epd Ependymin in Danio rerio

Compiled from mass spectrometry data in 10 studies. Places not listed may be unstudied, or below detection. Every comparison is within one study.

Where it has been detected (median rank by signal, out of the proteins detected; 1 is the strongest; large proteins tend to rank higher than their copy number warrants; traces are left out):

- tectum and habenula — no. 1 of 720 (1 study)
- telencephalon — no. 1 of 700 (1 study)
- medulla oblongata — no. 1 of 580 (1 study)
- brain — no. 5 of 800 (1 study)
- eye — no. 350 of 1700 (2 studies, 330 to 380)
- retina — no. 690 of 1300 (1 study)
- larva — no. 1900 of 6000 (1 study)
- larval trunk — no. 2700 of 5700 (1 study)
- atrium — no. 3400 of 5300 (1 study)
- embryo — no. 5000 of 7700 (1 study)

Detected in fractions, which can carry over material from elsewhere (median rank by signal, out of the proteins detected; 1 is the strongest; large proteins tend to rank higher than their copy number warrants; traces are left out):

- brain, myelin — no. 32 of 480 (1 study)